**Importin N-terminal domain-containing protein (LOC100818831) in Glycine max**

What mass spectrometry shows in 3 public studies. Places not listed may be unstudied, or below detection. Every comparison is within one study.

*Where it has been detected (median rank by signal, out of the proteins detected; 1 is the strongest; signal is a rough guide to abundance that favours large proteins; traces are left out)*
root	rank 360 of 5500 (1 study)
leaf	rank 1200 of 1900 (1 study)
seed	rank 2400 of 3500 (1 study)